== Zea mays MD-2-related lipid recognition domain-containing protein / ML domain-containing protein (ZEAMMB73_Zm00001d007884) ==

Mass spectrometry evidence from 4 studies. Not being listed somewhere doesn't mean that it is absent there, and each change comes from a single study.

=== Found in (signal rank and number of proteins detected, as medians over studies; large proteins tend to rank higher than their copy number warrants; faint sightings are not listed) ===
- root	no. 160 of 1600 (2 studies, 120 to 200)
- leaf	no. 740 of 1700 (1 study)

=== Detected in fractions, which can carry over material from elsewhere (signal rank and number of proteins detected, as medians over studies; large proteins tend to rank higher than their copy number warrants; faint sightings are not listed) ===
- leaf, depleted of abundant proteins	no. 460 of 2100 (1 study)

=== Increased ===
- RuBisCO-depleted leaf extracts of maize inbred B73 | drought (10 days) vs well-watered, in inbred B73 | 1.8x (n=3)